Homo sapiens AMDHD2 (N-acetylglucosamine-6-phosphate deacetylase) (entries 1 to 180 of 360)

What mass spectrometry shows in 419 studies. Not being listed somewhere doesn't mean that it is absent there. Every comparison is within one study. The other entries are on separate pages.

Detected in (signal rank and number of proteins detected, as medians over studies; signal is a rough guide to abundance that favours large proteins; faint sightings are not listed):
• MNT-1 cells: no. 860 of 5800 (2 studies, 700 to 1000)
• UPMM2 cells: no. 690 of 3000 (1 study)
• gingival fibroblasts (Homo sapiens with Human alphaherpesvirus 1): no. 920 of 5200 (1 study)
• UPMD2 cells: no. 800 of 3200 (1 study)
• HEK293 Flp-In cells: no. 1400 of 8400 (1 study)
• cultured adipocytes: no. 1200 of 6000 (1 study)
• SK-MEL-28 cells: no. 1700 of 11000 (1 study)
• UPMM3 cells: no. 930 of 3200 (1 study)
• microglia: no. 1400 of 7200 (1 study)
• OMM2.5 cells: no. 1000 of 3400 (1 study)
• trophectoderm-like cells: no. 1700 of 8600 (1 study)
• monocyte-derived macrophages: no. 1400 of 5000 (6 studies, 460 to 2000)
• 92-1 cells: no. 1100 of 2900 (1 study)
• HCT-15 cells: no. 1500 of 5400 (1 study)
• choroid plexus organoids: no. 1700 of 6300 (1 study)
• oocytes: no. 990 of 1900 (1 study)
• chronic lymphocytic leukemia cells: no. 1500 of 3800 (3 studies, 1400 to 2200)
• iPSC-derived macrophages: no. 1700 of 4500 (4 studies, 1200 to 1900)
• brain: no. 1900 of 5500 (2 studies, 1600 to 2100)
• anterior lens capsule: no. 1800 of 5500 (1 study)
• kidney tubules: no. 1800 of 5000 (1 study)
• 1321N1 cells: no. 2700 of 11000 (1 study)
• jejunal mucosa: no. 2100 of 6400 (1 study)
• macrophages: no. 1600 of 3600 (2 studies, 950 to 2200)
• bone marrow mesenchymal stem cells: no. 1100 of 1700 (1 study)
• sperm: no. 1700 of 4000 (5 studies, 1100 to 3000)
• placenta barrier model: no. 2300 of 7000 (1 study)
• iPSC-derived microglia: no. 1900 of 4800 (4 studies, 1100 to 4000)
• skin: no. 1900 of 4700 (5 studies, 1300 to 3000)
• JeKo-1 cells: no. 2100 of 5500 (1 study)
• kidney: no. 1900 of 4500 (3 studies, 1300 to 4000)
• brainstem: no. 1800 of 4000 (1 study)
• retinal pigment epithelium: no. 2400 of 7100 (1 study)
• imBMEP-A cells: no. 1700 of 3500 (1 study)
• lung adenocarcinoma cells: no. 2500 of 7100 (2 studies, 1400 to 3500)
• breast tumor: no. 2100 of 4700 (4 studies, 1100 to 3400)
• skin tumor: no. 2400 of 6500 (1 study)
• frontal cortex: no. 2300 of 5500 (2 studies, 1400 to 3100)
• MD55A3 cells: no. 2700 of 7700 (1 study)
• intestine: no. 1600 of 2600 (1 study)
• HEK293A cells: no. 2100 of 4400 (1 study)
• MM.1S cells: no. 2300 of 5400 (5 studies, 1600 to 3500)
• tear fluid: no. 1800 of 3100 (2 studies, 1500 to 2000)
• cerebral organoids: no. 2600 of 6900 (2 studies, 1600 to 3700)
• coronary artery endothelial cells: no. 2200 of 4800 (2 studies, 1400 to 3000)
• aortic valve: no. 2000 of 3800 (1 study)
• bone marrow stromal stem cells: no. 2000 of 3700 (1 study)
• pancreatic islets: no. 2700 of 6900 (1 study)
• H460 cells: no. 2600 of 6500 (1 study)
• temporal cortex: no. 2400 of 5300 (1 study)
• thoracic aorta: no. 2700 of 6800 (1 study)
• circulating osteoprogenitor cells: no. 1800 of 2900 (1 study)
• liver metastasis: no. 2800 of 7000 (1 study)
• neutrophils: no. 2400 of 5000 (1 study)
• UM-UC-3 cells: no. 2200 of 4100 (2 studies, 2100 to 2300)
• pancreas: no. 2500 of 5500 (2 studies, 2000 to 3000)
• adrenal gland: no. 2900 of 6900 (2 studies, 1700 to 4000)
• melanoma tumor: no. 1800 of 2700 (1 study)
• NB1 cells: no. 3200 of 8300 (2 studies, 3100 to 3400)
• U-87 MG cells: no. 3000 of 7400 (3 studies, 1700 to 5000)
• jejunal enterocytes: no. 2800 of 6200 (1 study)
• articular chondrocytes: no. 3000 of 7200 (1 study)
• melanoma: no. 3100 of 7300 (3 studies, 2000 to 3400)
• kidney tubulointerstitium: no. 3000 of 6800 (1 study)
• vertebra: no. 2700 of 5700 (1 study)
• kidney cortex: no. 2900 of 6200 (1 study)
• U2OS cells: no. 3200 of 7500 (8 studies, middle half 2500 to 3500)
• testis: no. 2800 of 5700 (1 study)
• blood: no. 2200 of 3400 (1 study)
• jejunal enteroids: no. 3000 of 6700 (1 study)
• cerebral cortex: no. 2900 of 6100 (2 studies, 2800 to 3000)
• glioblastoma cells: no. 3200 of 7200 (3 studies, 2900 to 4900)
• bladder cancer cell lines: no. 2600 of 4900 (1 study)
• hematopoietic stem cells: no. 2200 of 3500 (1 study)
• Tig120 fibroblasts: no. 2200 of 3500 (1 study)
• blood neutrophils: no. 2500 of 4300 (4 studies, 2300 to 2900)
• H9 embryonic stem cells: no. 2500 of 4600 (1 study)
• K029A cells: no. 3100 of 6600 (1 study)
• breast: no. 3100 of 6600 (2 studies, 2300 to 3800)
• lung: no. 3200 of 7300 (4 studies, 3100 to 4100)
• valve interstitial cells: no. 3300 of 7600 (1 study)
• lung tumor: no. 2900 of 5700 (2 studies, 2600 to 3100)
• white matter: no. 2300 of 3600 (3 studies, 1800 to 4600)
• kidney endothelial cells: no. 3500 of 8500 (1 study)
• T47D cells: no. 2900 of 5700 (4 studies, 2400 to 4000)
• DLD-1 cells: no. 3600 of 8900 (3 studies, 3000 to 4100)
• dermal fibroblasts: no. 2900 of 5700 (4 studies, 1800 to 3900)
• LS180 cells: no. 4000 of 11000 (1 study)
• pancreatic duct-like organoids: no. 2400 of 3900 (1 study)
• skin organoid epidermis: no. 3200 of 7100 (1 study)
• EBC-1 cells: no. 3200 of 7100 (1 study)
• Caco-2 cells: no. 3000 of 6000 (2 studies, 2700 to 3300)
• pancreatic stellate cells: no. 2500 of 4200 (1 study)
• 2-cell embryo: no. 3000 of 6100 (1 study)
• lentoid bodies: no. 3600 of 8700 (1 study)
• bronchoalveolar lavage fluid: no. 2600 of 4600 (1 study)
• lung endothelial cells: no. 3600 of 8500 (1 study)
• organotypic epidermis: no. 3200 of 6700 (1 study)
• skull: no. 2800 of 5100 (1 study)
• platelets: no. 2400 of 3800 (2 studies)
• induced neurons: no. 3500 of 7600 (1 study)
• HEK293T cells: no. 3500 of 7800 (9 studies, middle half 3200 to 4900)
• naive T cells: no. 2900 of 5400 (1 study)
• ACHN cells: no. 2300 of 3400 (1 study)
• subcutaneous adipose tissue: no. 2800 of 4800 (2 studies, 2600 to 2900)
• liver: no. 3400 of 7000 (3 studies, 3300 to 3500)
• memory T cells: no. 3000 of 5500 (1 study)
• Caco-2 cells (Homo sapiens with Severe acute respiratory syndrome coronavirus 2): no. 3000 of 5200 (1 study)
• MDA-MB-468 cells: no. 4300 of 11000 (1 study)
• AML cells: no. 3400 of 6600 (1 study)
• SW480 and SW620 cells: no. 2500 of 3700 (1 study)
• HepG2 cells: no. 3600 of 7400 (12 studies, middle half 2600 to 4200)
• HCT116 cells: no. 3500 of 7300 (10 studies, middle half 3000 to 4300)
• substantia nigra: no. 2900 of 5000 (2 studies, 2900 to 3000)
• prostate cancer cells: no. 4100 of 9600 (1 study)
• Flp-In 293 cells: no. 3600 of 7700 (1 study)
• medulloblastoma: no. 3600 of 7700 (2 studies, 3400 to 3800)
• BT-474 cells: no. 3700 of 8000 (2 studies, 3200 to 4300)
• Jurkat cells: no. 3700 of 7600 (6 studies, 2200 to 4600)
• mammary xenograft tumor (Homo sapiens with Mus musculus): no. 3800 of 8100 (1 study)
• germinal vesicle oocytes: no. 3300 of 6000 (1 study)
• kidney tubular epithelial cells: no. 4000 of 9200 (1 study)
• QBI-293 cells: no. 3500 of 7000 (1 study)
• SK-N-BE(2) cells: no. 3500 of 6800 (2 studies, 2800 to 4100)
• CD4+ CAR-T cells: no. 3000 of 5100 (1 study)
• OE33 cells: no. 3100 of 5500 (1 study)
• HCC1937 cells: no. 2700 of 4100 (1 study)
• cultured cancer cells: no. 3900 of 8300 (1 study)
• RKO cells: no. 3300 of 5900 (5 studies, 2000 to 4100)
• brain endothelial cells: no. 3900 of 8500 (1 study)
• HaCaT cells: no. 4100 of 9000 (2 studies, 3900 to 4300)
• IMR-90 cells: no. 3700 of 7500 (1 study)
• 22Rv1 cells: no. 3400 of 6300 (2 studies, 2700 to 4100)
• colon organoids: no. 3600 of 6800 (1 study)
• medulloblastoma tumor: no. 3900 of 8300 (1 study)
• carotid atherosclerotic plaque: no. 2900 of 4400 (1 study)
• H441 cells: no. 3800 of 7700 (2 studies, 3500 to 4200)
• cardiac endothelial cells: no. 4000 of 8400 (1 study)
• LGG275 astrocytoma cells: no. 3200 of 5300 (1 study)
• double-positive cells: no. 3300 of 5800 (1 study)
• T cells: no. 2900 of 4400 (1 study)
• K562 cells: no. 3700 of 7000 (8 studies, middle half 3000 to 4200)
• HMy2.C1R cells: no. 3900 of 7700 (1 study)
• WM239A cells: no. 3700 of 7200 (1 study)
• endothelial colony forming cells: no. 4000 of 8300 (1 study)
• HT-29 cells: no. 4200 of 9100 (3 studies, 2000 to 5000)
• aortic endothelial cells: no. 4100 of 8600 (1 study)
• HT-1080 cells: no. 3600 of 6600 (2 studies, 2100 to 5100)
• brain microvascular endothelial cells: no. 3500 of 6300 (2 studies, 3100 to 3900)
• exocrine pancreas: no. 3600 of 6700 (1 study)
• SW480 cells: no. 3700 of 6900 (5 studies, 3500 to 5700)
• SK-BR-3 cells: no. 3300 of 5600 (1 study)
• tumor: no. 3500 of 6200 (1 study)
• lymphoma cell lines: no. 4300 of 9100 (1 study)
• pleura: no. 3400 of 5500 (1 study)
• AMO-1 cells: no. 3300 of 5300 (1 study)
• HEK293 cells: no. 4000 of 7900 (12 studies, middle half 3300 to 4300)
• neurons: no. 3400 of 5800 (1 study)
• intestinal epithelial cell monolayers: no. 3400 of 5500 (1 study)
• synovial fibroblasts: no. 3500 of 6000 (1 study)
• HCCLM3 cells: no. 3500 of 5800 (1 study)
• H4 cells: no. 3200 of 5100 (1 study)
• A375 cells: no. 4100 of 8000 (4 studies, 3500 to 6100)
• liver endothelial cells: no. 4200 of 8400 (1 study)
• HUVEC: no. 4300 of 8900 (2 studies, 4200 to 4400)
• left ventricle: no. 3800 of 6700 (2 studies, 2900 to 4600)
• A-498 cells: no. 4000 of 7400 (1 study)
• HMC3 cells: no. 4200 of 8200 (1 study)
• entorhinal cortex: no. 3200 of 4800 (1 study)
• RCC4 cells: no. 3700 of 6300 (1 study)
• LNCaP cells: no. 4100 of 7700 (2 studies, 2900 to 5300)
• prostate cancer organoids: no. 3900 of 7100 (1 study)
• MCF-7 cells: no. 4000 of 7400 (7 studies, 2500 to 4900)
• MEL202 R625G-DEG cells: no. 4200 of 7900 (1 study)
• MelJuSo cells: no. 3800 of 6700 (1 study)
• GAMG cells: no. 4000 of 7400 (1 study)
• foreskin fibroblasts: no. 4400 of 9000 (1 study)
• Panc-1 cells: no. 4300 of 8400 (3 studies, 3200 to 5700)
• umbilical vein endothelial cells: no. 3700 of 6200 (2 studies, 3500 to 3900)
• BJ-5ta cells: no. 3800 of 6400 (1 study)